Escherichia coli sapF (Putrescine export system ATP-binding protein SapF)

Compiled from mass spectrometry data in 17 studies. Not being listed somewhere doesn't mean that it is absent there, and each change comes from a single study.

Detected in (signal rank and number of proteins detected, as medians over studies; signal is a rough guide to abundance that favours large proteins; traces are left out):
- cultured cells (Escherichia coli with Escherichia virus T7) — #1400 of 2700 (1 study)
- cultured cells — #1500 of 2300 (10 studies, middle half 1200 to 1600)

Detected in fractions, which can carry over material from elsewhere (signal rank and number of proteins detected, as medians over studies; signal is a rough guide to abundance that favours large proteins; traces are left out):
- cultured cells, insoluble fraction — #280 of 2100 (1 study)
- cultured cells, protein aggregates — #440 of 2400 (1 study)
- cultured cells, membrane vesicles, gradient fraction 4 — #510 of 2000 (1 study)
- cultured cells, membrane vesicles, gradient fraction 5 — #540 of 2000 (1 study)

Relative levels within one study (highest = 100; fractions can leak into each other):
- fractions of cultured cells: membrane vesicles, gradient fraction 4 100, membrane vesicles, gradient fraction 5 87, membrane vesicles, gradient fraction 3 82, membrane vesicles, gradient fraction 6 70, down to membrane vesicles 39
- fractions of cultured cells: Tris/SDS-soluble fraction 100, Tris/Triton X-100-soluble fraction 32

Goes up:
- periplasmic hGH production (PhoA signal peptide) vs empty vector [Escherichia coli W3110 Δrha cells carrying a rhamnose-inducible expression vector, grown in LB]: quantified only in PhoA-hGH (n=3)
- exponential phase vs lag phase [Escherichia coli K-12 DH5α cells grown in M9LB medium]: 1.4× (n=3)
- nitroxoline-resistant mutant M7 vs wild type [Escherichia coli ATCC 25922 grown to early stationary phase in Mueller-Hinton broth]: 1.6× (n=4)

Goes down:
- hfq deletion vs wild type [Escherichia coli K-12 MG1655 cells grown in Gutnick minimal medium and nitrogen-starved for 24 h]: 1.3× (n=3)

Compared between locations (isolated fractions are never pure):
- Tris/SDS-soluble fraction vs Tris-soluble fraction [Escherichia coli K-12 MG1655 cells grown in LB to early stationary phase]: quantified only in SDS-soluble (n=3)